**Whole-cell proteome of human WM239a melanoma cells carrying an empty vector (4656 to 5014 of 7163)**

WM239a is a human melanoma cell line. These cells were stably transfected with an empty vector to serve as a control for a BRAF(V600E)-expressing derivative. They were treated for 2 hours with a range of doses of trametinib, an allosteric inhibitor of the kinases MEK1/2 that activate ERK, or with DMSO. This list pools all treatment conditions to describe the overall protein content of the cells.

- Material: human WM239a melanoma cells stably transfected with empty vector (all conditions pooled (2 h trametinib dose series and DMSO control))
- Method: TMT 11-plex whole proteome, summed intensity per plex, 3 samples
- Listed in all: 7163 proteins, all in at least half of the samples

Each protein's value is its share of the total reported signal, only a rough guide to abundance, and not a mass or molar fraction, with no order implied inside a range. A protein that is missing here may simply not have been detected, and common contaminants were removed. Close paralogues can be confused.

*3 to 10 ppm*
- AAR2, Protein AAR2 homolog [Q9Y312]
- ACOT8, Acyl-coenzyme A thioesterase 8 [O14734]
- ACVR1, Activin receptor type-1 [Q04771]
- ADO, 2-aminoethanethiol dioxygenase [Q96SZ5]
- AGO1, Protein argonaute-1 [Q9UL18]
- AGPAT3, 1-acyl-sn-glycerol-3-phosphate acyltransferase gamma [Q9NRZ7]
- AKAP10, A-kinase anchor protein 10, mitochondrial [O43572]
- ALG11, GDP-Man:Man(3)GlcNAc(2)-PP-Dol alpha-1,2-mannosyltransferase [Q2TAA5]
- ALG3, Dol-P-Man:Man(5)GlcNAc(2)-PP-Dol alpha-1,3-mannosyltransferase [Q92685]
- ANAPC4, Anaphase-promoting complex subunit 4 [Q9UJX5]
- ANK3, Ankyrin-3 [Q12955]
- ANKRD52, Serine/threonine-protein phosphatase 6 regulatory ankyrin repeat subunit C [Q8NB46]
- AP5Z1, AP-5 complex subunit zeta-1 [O43299]
- APBA1, Amyloid-beta A4 precursor protein-binding family A member 1 [Q02410]
- ARHGAP21, Rho GTPase-activating protein 21 [Q5T5U3]
- ASB6, Ankyrin repeat and SOCS box protein 6 [Q9NWX5]
- ASCC1, Activating signal cointegrator 1 complex subunit 1 [Q8N9N2]
- ATF7, Cyclic AMP-dependent transcription factor ATF-7 [P17544]
- ATG12, Ubiquitin-like protein ATG12 [O94817]
- ATP11A, Phospholipid-transporting ATPase IH [P98196]
- ATP11C, Phospholipid-transporting ATPase IG [Q8NB49]
- AURKB, Aurora kinase B [Q96GD4]
- BACH1, Transcription regulator protein BACH1 [O14867]
- BCL2L1, Bcl-2-like protein 1 [Q07817]
- BCL7C, B-cell CLL/lymphoma 7 protein family member C [Q8WUZ0]
- BIN3, Bridging integrator 3 [Q9NQY0]
- BLOC1S1, Biogenesis of lysosome-related organelles complex 1 subunit 1 [P78537]
- BPTF, Nucleosome-remodeling factor subunit BPTF [Q12830]
- BRD3, Bromodomain-containing protein 3 [Q15059]
- C19orf25, UPF0449 protein C19orf25 [Q9UFG5]
- C1GALT1, Glycoprotein-N-acetylgalactosamine 3-beta-galactosyltransferase 1 [Q9NS00]
- CA13, Carbonic anhydrase 13 [Q8N1Q1]
- CARMIL1, F-actin-uncapping protein LRRC16A [Q5VZK9]
- CASP2, Caspase-2 [P42575]
- CASP7, Caspase-7 [P55210]
- CCDC90B, Coiled-coil domain-containing protein 90B, mitochondrial [Q9GZT6]
- CCNA2, Cyclin-A2 [P20248]
- CCNB2, G2/mitotic-specific cyclin-B2 [O95067]
- CCNT2, Cyclin-T2 [O60583]
- CD320, CD320 antigen [Q9NPF0]
- CDC34, Ubiquitin-conjugating enzyme E2 R1 [P49427]
- CDKAL1, Threonylcarbamoyladenosine tRNA methylthiotransferase [Q5VV42]
- CENPE, Centromere-associated protein E [Q02224]
- CETN2, Centrin-2 [P41208]
- CFAP410, Cilia- and flagella-associated protein 410 [O43822]
- CHEK1, Serine/threonine-protein kinase Chk1 [O14757]
- CKS2, Cyclin-dependent kinases regulatory subunit 2 [P33552]
- CLP1, Polyribonucleotide 5'-hydroxyl-kinase Clp1 [Q92989]
- CNPY4, Protein canopy homolog 4 [Q8N129]
- COL9A3, Collagen alpha-3(IX) chain [Q14050]
- COQ6, Ubiquinone biosynthesis monooxygenase COQ6, mitochondrial [Q9Y2Z9]
- COQ8A, Atypical kinase COQ8A, mitochondrial [Q8NI60]
- CPSF4, Cleavage and polyadenylation specificity factor subunit 4 [O95639]
- CRLF3, Cytokine receptor-like factor 3 [Q8IUI8]
- CRYBG1, Beta/gamma crystallin domain-containing protein 1 [Q9Y4K1]
- CST3, Cystatin-C [P01034]
- CTDSPL2, CTD small phosphatase-like protein 2 [Q05D32]
- CUL7, Cullin-7 [Q14999]
- CXXC1, CXXC-type zinc finger protein 1 [Q9P0U4]
- CYFIP2, Cytoplasmic FMR1-interacting protein 2 [Q96F07]
- DCAF11, DDB1- and CUL4-associated factor 11 [Q8TEB1]
- DDX19B, ATP-dependent RNA helicase DDX19B [Q9UMR2]
- DDX59, Probable ATP-dependent RNA helicase DDX59 [Q5T1V6]
- DEPDC1B, DEP domain-containing protein 1B [Q8WUY9]
- DESI2, Deubiquitinase DESI2 [Q9BSY9]
- DHX33, ATP-dependent RNA helicase DHX33 [Q9H6R0]
- DHX57, Putative ATP-dependent RNA helicase DHX57 [Q6P158]
- DLX1, Homeobox protein DLX-1 [P56177]
- DNAAF10, Dynein axonemal assembly factor 10 [Q96MX6]
- DNAJC17, DnaJ homolog subfamily C member 17 [Q9NVM6]
- DNAJC25, DnaJ homolog subfamily C member 25 [Q9H1X3]
- DPP8, Dipeptidyl peptidase 8 [Q6V1X1]
- DVL2, Segment polarity protein dishevelled homolog DVL-2 [O14641]
- DYNC2I1, Cytoplasmic dynein 2 intermediate chain 1 [Q8WVS4]
- ECM1, Extracellular matrix protein 1 [Q16610]
- EIF4EBP2, Eukaryotic translation initiation factor 4E-binding protein 2 [Q13542]
- EP300, Histone acetyltransferase p300 [Q09472]
- EPN2, Epsin-2 [O95208]
- ERCC1, DNA excision repair protein ERCC-1 [P07992]
- ERCC4, DNA repair endonuclease XPF [Q92889]
- F8A1, 40-kDa huntingtin-associated protein [P23610]
- FAM133B, Protein FAM133B [Q5BKY9]
- FAM234A, Protein FAM234A [Q9H0X4]
- FAM76B, Protein FAM76B [Q5HYJ3]
- FARS2, Phenylalanine--tRNA ligase, mitochondrial [O95363]
- FAT1, Protocadherin Fat 1 [Q14517]
- FBXO28, F-box only protein 28 [Q9NVF7]
- FBXW11, F-box/WD repeat-containing protein 11 [Q9UKB1]
- FCF1, rRNA-processing protein FCF1 homolog [Q9Y324]
- FLCN, Folliculin [Q8NFG4]
- FOSL1, Fos-related antigen 1 [P15407]
- FSAF1, 40S small subunit processome assembly factor 1 [Q8NDD1]
- FZD6, Frizzled-6 [O60353]
- GAPDHS, Glyceraldehyde-3-phosphate dehydrogenase, testis-specific [O14556]
- GATD1, Glutamine amidotransferase-like class 1 domain-containing protein 1 [Q8NB37]
- GCFC2, Intron Large complex component GCFC2 [P16383]
- GEMIN6, Gem-associated protein 6 [Q8WXD5]
- GEMIN7, Gem-associated protein 7 [Q9H840]
- GHITM, Growth hormone-inducible transmembrane protein [Q9H3K2]
- GINS1, DNA replication complex GINS protein PSF1 [Q14691]
- GLUD2, Glutamate dehydrogenase 2, mitochondrial [P49448]
- GOLPH3L, Golgi phosphoprotein 3-like [Q9H4A5]
- GPALPP1, GPALPP motifs-containing protein 1 [Q8IXQ4]
- GPR180, Integral membrane protein GPR180 [Q86V85]
- GPR89B/GPR89A, Golgi pH regulator B [P0CG08]
- GPS2, G protein pathway suppressor 2 [Q13227]
- GPSM1, G-protein-signaling modulator 1 [Q86YR5]
- GRK2, Beta-adrenergic receptor kinase 1 [P25098]
- GRN, Progranulin [P28799]
- GSDME, Gasdermin-E [O60443]
- GSPT2, Eukaryotic peptide chain release factor GTP-binding subunit ERF3B [Q8IYD1]
- HABP4, Intracellular hyaluronan-binding protein 4 [Q5JVS0]
- HERC1, Probable E3 ubiquitin-protein ligase HERC1 [Q15751]
- HGFAC, Hepatocyte growth factor activator serine protease [Q04756]
- HIKESHI, Protein Hikeshi [Q53FT3]
- HMG20B, SWI/SNF-related matrix-associated actin-dependent regulator of chromatin subfamily E member 1-related [Q9P0W2]
- HSF1, Heat shock factor protein 1 [Q00613]
- HSPA12A, Heat shock 70 kDa protein 12A [O43301]
- IFRD2, Interferon-related developmental regulator 2 [Q12894]
- INPP4B, Inositol polyphosphate 4-phosphatase type II [O15327]
- INTS10, Integrator complex subunit 10 [Q9NVR2]
- INTS6, Integrator complex subunit 6 [Q9UL03]
- INTS8, Integrator complex subunit 8 [Q75QN2]
- IRF3, Interferon regulatory factor 3 [Q14653]
- IRS2, Insulin receptor substrate 2 [Q9Y4H2]
- ITSN1, Intersectin-1 [Q15811]
- JUNB, Transcription factor JunB [P17275]
- KAT7, Histone acetyltransferase KAT7 [O95251]
- KBTBD2, Kelch repeat and BTB domain-containing protein 2 [Q8IY47]
- KCMF1, E3 ubiquitin-protein ligase KCMF1 [Q9P0J7]
- KDM3A, Lysine-specific demethylase 3A [Q9Y4C1]
- KIAA2013, Uncharacterized protein KIAA2013 [Q8IYS2]
- L2HGDH, L-2-hydroxyglutarate dehydrogenase, mitochondrial [Q9H9P8]
- LCP1, Plastin-2 [P13796]
- LENG8, Leukocyte receptor cluster member 8 [Q96PV6]
- LPCAT3, Lysophospholipid acyltransferase 5 [Q6P1A2]
- LRRC8A, Volume-regulated anion channel subunit LRRC8A [Q8IWT6]
- LTBR, Tumor necrosis factor receptor superfamily member 3 [P36941]
- MAEA, E3 ubiquitin-protein transferase MAEA [Q7L5Y9]
- MAN2A1, Alpha-mannosidase 2 [Q16706]
- MANBA, Beta-mannosidase [O00462]
- MAP3K20, Mitogen-activated protein kinase kinase kinase 20 [Q9NYL2]
- MBOAT1, Membrane-bound glycerophospholipid O-acyltransferase 1 [Q6ZNC8]
- MCU, Calcium uniporter protein, mitochondrial [Q8NE86]
- MEAF6, Chromatin modification-related protein MEAF6 [Q9HAF1]
- MED13L, Mediator of RNA polymerase II transcription subunit 13-like [Q71F56]
- MED24, Mediator of RNA polymerase II transcription subunit 24 [O75448]
- MED27, Mediator of RNA polymerase II transcription subunit 27 [Q6P2C8]
- MED28, Mediator of RNA polymerase II transcription subunit 28 [Q9H204]
- METTL26, Methyltransferase-like 26 [Q96S19]
- MFN1, Mitofusin-1 [Q8IWA4]
- MICU1, Calcium uptake protein 1, mitochondrial [Q9BPX6]
- MIDEAS, Mitotic deacetylase-associated SANT domain protein [Q6PJG2]
- MINPP1, Multiple inositol polyphosphate phosphatase 1 [Q9UNW1]
- MLYCD, Malonyl-CoA decarboxylase, mitochondrial [O95822]
- MMS22L, Protein MMS22-like [Q6ZRQ5]
- MMTAG2, Multiple myeloma tumor-associated protein 2 [Q9BU76]
- MOB2, MOB kinase activator 2 [Q70IA6]
- MPHOSPH8, M-phase phosphoprotein 8 [Q99549]
- MREG, Melanoregulin [Q8N565]
- MRPL51, Large ribosomal subunit protein mL51 [Q4U2R6]
- MRS2, Magnesium transporter MRS2 homolog, mitochondrial [Q9HD23]
- MT-ND1, NADH-ubiquinone oxidoreductase chain 1 [P03886]
- MT-ND2/TXK, NADH-ubiquinone oxidoreductase chain 2 [P03891]
- MTERF4, Transcription termination factor 4, mitochondrial [Q7Z6M4]
- MTM1, Myotubularin [Q13496]
- MUL1, Mitochondrial ubiquitin ligase activator of NFKB 1 [Q969V5]
- MXRA7, Matrix-remodeling-associated protein 7 [P84157]
- N4BP1, NEDD4-binding protein 1 [O75113]
- NAA16, N-alpha-acetyltransferase 16, NatA auxiliary subunit [Q6N069]
- NAGPA, N-acetylglucosamine-1-phosphodiester alpha-N-acetylglucosaminidase [Q9UK23]
- NAV1, Neuron navigator 1 [Q8NEY1]
- NAV2, Neuron navigator 2 [Q8IVL1]
- NCBP3, Nuclear cap-binding protein subunit 3 [Q53F19]
- NCOA3, Nuclear receptor coactivator 3 [Q9Y6Q9]
- NDST1, Bifunctional heparan sulfate N-deacetylase/N-sulfotransferase 1 [P52848]
- NDUFV3, NADH dehydrogenase [ubiquinone] flavoprotein 3, mitochondrial [P56181]
- NEIL2, Endonuclease 8-like 2 [Q969S2]
- NFATC2IP, NFATC2-interacting protein [Q8NCF5]
- NFYC, Nuclear transcription factor Y subunit gamma [Q13952]
- NGFR, Tumor necrosis factor receptor superfamily member 16 [P08138]
- NHERF2, Na(+)/H(+) exchange regulatory cofactor NHE-RF2 [Q15599]
- NIPSNAP3A, Protein NipSnap homolog 3A [Q9UFN0]
- NKAP, NF-kappa-B-activating protein [Q8N5F7]
- NKTR, NK-tumor recognition protein [P30414]
- NME4, Nucleoside diphosphate kinase, mitochondrial [O00746]
- NMNAT1, Nicotinamide/nicotinic acid mononucleotide adenylyltransferase 1 [Q9HAN9]
- NOL12, Nucleolar protein 12 [Q9UGY1]
- NPM3, Nucleoplasmin-3 [O75607]
- NR2C2, Nuclear receptor subfamily 2 group C member 2 [P49116]
- NSD3, Histone-lysine N-methyltransferase NSD3 [Q9BZ95]
- NSMCE2, E3 SUMO-protein ligase NSE2 [Q96MF7]
- NSUN4, 5-cytosine rRNA methyltransferase NSUN4 [Q96CB9]
- NUBPL, Iron-sulfur cluster transfer protein NUBPL [Q8TB37]
- NUP210, Nuclear pore membrane glycoprotein 210 [Q8TEM1]
- OARD1, ADP-ribose glycohydrolase OARD1 [Q9Y530]
- ORC6, Origin recognition complex subunit 6 [Q9Y5N6]
- PAGE5, P antigen family member 5 [Q96GU1]
- PAK1, Serine/threonine-protein kinase PAK 1 [Q13153]
- PARP14, Protein mono-ADP-ribosyltransferase PARP14 [Q460N5]
- PAXBP1, PAX3- and PAX7-binding protein 1 [Q9Y5B6]
- PCBD2, Pterin-4-alpha-carbinolamine dehydratase 2 [Q9H0N5]
- PCNT, Pericentrin [O95613]
- PDE4DIP, Myomegalin [Q5VU43]
- PECR, Peroxisomal trans-2-enoyl-CoA reductase [Q9BY49]
- PEG10, Retrotransposon-derived protein PEG10 [Q86TG7]
- PEX5, Peroxisomal targeting signal 1 receptor [P50542]
- PFKFB3, 6-phosphofructo-2-kinase/fructose-2,6-bisphosphatase 3 [Q16875]
- PIP5K1A, Phosphatidylinositol 4-phosphate 5-kinase type-1 alpha [Q99755]
- PLPP3, Phospholipid phosphatase 3 [O14495]
- PLSCR1, Phospholipid scramblase 1 [O15162]
- PMS1, PMS1 protein homolog 1 [P54277]
- PNKD, Probable thioesterase PNKD [Q8N490]
- POLR3B, DNA-directed RNA polymerase III subunit RPC2 [Q9NW08]
- POLR3D, DNA-directed RNA polymerase III subunit RPC4 [P05423]
- POMP, Proteasome maturation protein [Q9Y244]
- POSTN, Periostin [Q15063]
- PPP1R37, Protein phosphatase 1 regulatory subunit 37 [O75864]
- PTCD2, Pentatricopeptide repeat-containing protein 2, mitochondrial [Q8WV60]
- PTPRS, Receptor-type tyrosine-protein phosphatase S [Q13332]
- PUM2, Pumilio homolog 2 [Q8TB72]
- PVR, Poliovirus receptor [P15151]
- PXMP4, Peroxisomal membrane protein 4 [Q9Y6I8]
- QSER1, Glutamine and serine-rich protein 1 [Q2KHR3]
- QSOX1, Sulfhydryl oxidase 1 [O00391]
- RAB11FIP1, Rab11 family-interacting protein 1 [Q6WKZ4]
- RAB5IF, GEL complex subunit OPTI [Q9BUV8]
- RABEPK, Rab9 effector protein with kelch motifs [Q7Z6M1]
- RABIF, Guanine nucleotide exchange factor MSS4 [P47224]
- RAD1, Cell cycle checkpoint protein RAD1 [O60671]
- RAD51, DNA repair protein RAD51 homolog 1 [Q06609]
- RALBP1, RalA-binding protein 1 [Q15311]
- RAPH1, Ras-associated and pleckstrin homology domains-containing protein 1 [Q70E73]
- RBCK1, RanBP-type and C3HC4-type zinc finger-containing protein 1 [Q9BYM8]
- RBMS2, RNA-binding motif, single-stranded-interacting protein 2 [Q15434]
- RBMXL1, RNA binding motif protein, X-linked-like-1 [Q96E39]
- RBPMS, RNA-binding protein with multiple splicing [Q93062]
- REPIN1, DNA-binding protein REPIN1 [Q9BWE0]
- REV1, DNA repair protein REV1 [Q9UBZ9]
- REXO4, RNA exonuclease 4 [Q9GZR2]
- RFX1, MHC class II regulatory factor RFX1 [P22670]
- RGL2, Ral guanine nucleotide dissociation stimulator-like 2 [O15211]
- RIGI, Antiviral innate immune response receptor RIG-I [O95786]
- RIOK2, Serine/threonine-protein kinase RIO2 [Q9BVS4]
- RMND5A, E3 ubiquitin-protein transferase RMND5A [Q9H871]
- RNASEH2C, Ribonuclease H2 subunit C [Q8TDP1]
- RNF126, E3 ubiquitin-protein ligase RNF126 [Q9BV68]
- RNF185, E3 ubiquitin-protein ligase RNF185 [Q96GF1]
- RPS6KA4, Ribosomal protein S6 kinase alpha-4 [O75676]
- RPTOR, Regulatory-associated protein of mTOR [Q8N122]
- RPUSD2, Pseudouridylate synthase RPUSD2 [Q8IZ73]
- RRAS, Ras-related protein R-Ras [P10301]
- RSRC1, Serine/Arginine-related protein 53 [Q96IZ7]
- RUNX1, Runt-related transcription factor 1 [Q01196]
- RXRB, Retinoic acid receptor RXR-beta [P28702]
- SAP130, Histone deacetylase complex subunit SAP130 [Q9H0E3]
- SAP30BP, SAP30-binding protein [Q9UHR5]
- SDC1, Syndecan-1 [P18827]
- SDC2, Syndecan-2 [P34741]
- SDSL, Serine dehydratase-like [Q96GA7]
- SELENOK, Selenoprotein K [Q9Y6D0]
- SERINC3, Serine incorporator 3 [Q13530]
- SGF29, SAGA-associated factor 29 [Q96ES7]
- SGK1, Serine/threonine-protein kinase Sgk1 [O00141]
- SGSH, N-sulphoglucosamine sulphohydrolase [P51688]
- SGTB, Small glutamine-rich tetratricopeptide repeat-containing protein beta [Q96EQ0]
- SIN3B, Paired amphipathic helix protein Sin3b [O75182]
- SIPA1L2, Signal-induced proliferation-associated 1-like protein 2 [Q9P2F8]
- SIRT5, NAD-dependent protein deacylase sirtuin-5, mitochondrial [Q9NXA8]
- SLBP, Histone RNA hairpin-binding protein [Q14493]
- SLC15A4, Solute carrier family 15 member 4 [Q8N697]
- SLC25A46, Mitochondrial outer membrane protein SLC25A46 [Q96AG3]
- SLC39A1, Zinc transporter ZIP1 [Q9NY26]
- SLC44A1, Choline transporter-like protein 1 [Q8WWI5]
- SLC6A15, Sodium-dependent neutral amino acid transporter B(0)AT2 [Q9H2J7]
- SLX9, Ribosome biogenesis protein SLX9 homolog [Q9NSI2]
- SMARCAL1, SWI/SNF-related matrix-associated actin-dependent regulator of chromatin subfamily A-like protein 1 [Q9NZC9]
- SNAPC4, snRNA-activating protein complex subunit 4 [Q5SXM2]
- SNRNP27, U4/U6.U5 small nuclear ribonucleoprotein 27 kDa protein [Q8WVK2]
- SNX13, Sorting nexin-13 [Q9Y5W8]
- SORBS2, Sorbin and SH3 domain-containing protein 2 [O94875]
- SOX5, Transcription factor SOX-5 [P35711]
- SP110, Sp110 nuclear body protein [Q9HB58]
- SRPX, Sushi repeat-containing protein SRPX [P78539]
- SSU72, RNA polymerase II subunit A C-terminal domain phosphatase SSU72 [Q9NP77]
- STARD7, StAR-related lipid transfer protein 7, mitochondrial [Q9NQZ5]
- STEEP1, STING ER exit protein [Q9H5V9]
- STIM2, Stromal interaction molecule 2 [Q9P246]
- STRA6, Receptor for retinol uptake STRA6 [Q9BX79]
- STXBP6, Syntaxin-binding protein 6 [Q8NFX7]
- SUDS3, Sin3 histone deacetylase corepressor complex component SDS3 [Q9H7L9]
- SUPT4H1, Transcription elongation factor SPT4 [P63272]
- SUZ12, Polycomb protein SUZ12 [Q15022]
- SYNGR1, Synaptogyrin-1 [O43759]
- SYNJ1, Synaptojanin-1 [O43426]
- SYTL4, Synaptotagmin-like protein 4 [Q96C24]
- TAF10, Transcription initiation factor TFIID subunit 10 [Q12962]
- TANK, TRAF family member-associated NF-kappa-B activator [Q92844]
- TATDN3, Deoxyribonuclease TATDN3 [Q17R31]
- TBPL1, TATA box-binding protein-like 1 [P62380]
- TDG, G/T mismatch-specific thymine DNA glycosylase [Q13569]
- TEAD1, Transcriptional enhancer factor TEF-1 [P28347]
- TENT4B, Terminal nucleotidyltransferase 4B [Q8NDF8]
- TERF2, Telomeric repeat-binding factor 2 [Q15554]
- TFCP2, Alpha-globin transcription factor CP2 [Q12800]
- TIMP2, Metalloproteinase inhibitor 2 [P16035]
- TLK1, Serine/threonine-protein kinase tousled-like 1 [Q9UKI8]
- TMEM120A, Transmembrane protein 120A [Q9BXJ8]
- TMEM131, Transmembrane protein 131 [Q92545]
- TMEM63A, Mechanosensitive cation channel TMEM63A [O94886]
- TMEM70, Transmembrane protein 70, mitochondrial [Q9BUB7]
- TMSB15B/TMSB15A, Thymosin beta-15B [P0CG35]
- TMTC2, Protein O-mannosyl-transferase TMTC2 [Q8N394]
- TOM1L2, TOM1-like protein 2 [Q6ZVM7]
- TOR1B, Torsin-1B [O14657]
- TRAM2, Translocating chain-associated membrane protein 2 [Q15035]
- TRAPPC13, Trafficking protein particle complex subunit 13 [A5PLN9]
- TRIM21, E3 ubiquitin-protein ligase TRIM21 [P19474]
- TRIM38, E3 ubiquitin-protein ligase TRIM38 [O00635]
- TRMT61A, tRNA (adenine(58)-N(1))-methyltransferase catalytic subunit TRMT61A [Q96FX7]
- TRMU, Mitochondrial tRNA-specific 2-thiouridylase 1 [O75648]
- TRUB2, Pseudouridylate synthase TRUB2, mitochondrial [O95900]
- TSC2, Tuberin [P49815]
- TSEN34, tRNA-splicing endonuclease subunit Sen34 [Q9BSV6]
- TSR2, Pre-rRNA-processing protein TSR2 homolog [Q969E8]
- TTYH2, Protein tweety homolog 2 [Q9BSA4]
- TUBGCP4, Gamma-tubulin complex component 4 [Q9UGJ1]
- TXLNG, Gamma-taxilin [Q9NUQ3]
- UBE2E1, Ubiquitin-conjugating enzyme E2 E1 [P51965]
- UBE2J1, Ubiquitin-conjugating enzyme E2 J1 [Q9Y385]
- UBR3, E3 ubiquitin-protein ligase UBR3 [Q6ZT12]
- UFSP2, Ufm1-specific protease 2 [Q9NUQ7]
- UQCC6, Ubiquinol-cytochrome c reductase complex assembly factor 6 [Q69YU5]
- USP25, Ubiquitin carboxyl-terminal hydrolase 25 [Q9UHP3]
- USP28, Ubiquitin carboxyl-terminal hydrolase 28 [Q96RU2]
- UTP23, rRNA-processing protein UTP23 homolog [Q9BRU9]
- VMP1, Vacuole membrane protein 1 [Q96GC9]
- VPS13D, Intermembrane lipid transfer protein VPS13D [Q5THJ4]
- VPS26C, Vacuolar protein sorting-associated protein 26C [O14972]
- VPS8, Vacuolar protein sorting-associated protein 8 homolog [Q8N3P4]
- WASHC3, WASH complex subunit 3 [Q9Y3C0]
- WDR13, WD repeat-containing protein 13 [Q9H1Z4]
- WDR47, WD repeat-containing protein 47 [O94967]
- WDR62, WD repeat-containing protein 62 [O43379]
- WDR7, WD repeat-containing protein 7 [Q9Y4E6]
- WDR89, WD repeat-containing protein 89 [Q96FK6]
- WIZ, Protein Wiz [O95785]
- XIAP, E3 ubiquitin-protein ligase XIAP [P98170]
- XPO6, Exportin-6 [Q96QU8]
- YIF1A, Protein YIF1A [O95070]
- ZGPAT, Zinc finger CCCH-type with G patch domain-containing protein [Q8N5A5]
- ZMYM3, Zinc finger MYM-type protein 3 [Q14202]
- ZMYM4, Zinc finger MYM-type protein 4 [Q5VZL5]
- ZMYM6, Zinc finger MYM-type protein 6 [O95789]
- ZNF106, Zinc finger protein 106 [Q9H2Y7]
- ZNF687, Zinc finger protein 687 [Q8N1G0]
- ZNF697, Zinc finger protein 697 [Q5TEC3]
- ZNG1A/ZNG1B, Zinc-regulated GTPase metalloprotein activator 1A [Q9BRT8]
- ZYG11B, Protein zyg-11 homolog B [Q9C0D3]